== DDRGK1, DDRGK domain-containing protein 1 in Gallus gallus ==

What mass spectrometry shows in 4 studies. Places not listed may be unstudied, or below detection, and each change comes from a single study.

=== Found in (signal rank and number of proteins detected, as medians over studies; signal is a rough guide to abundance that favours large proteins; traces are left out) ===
  midbrain [rank 1900 of 5800 (1 study)]
  DT40 cells [rank 2300 of 4100 (1 study)]
  chondrogenic micromass culture [rank 3000 of 5900 (1 study)]

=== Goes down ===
  day 6 vs day 1 of chondrogenic culture [chondrogenic micromass cultures from chicken embryonic limb bud chondroprogenitor cells]: 1.8× (n=3)

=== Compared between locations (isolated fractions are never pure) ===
  migrasomes (collagen) vs cell body [Gallus gallus embryo cells]: 1.5× lower (n=3)
  migrasomes (trypsin) vs cell body [Gallus gallus embryo cells]: 1.6× lower (n=2)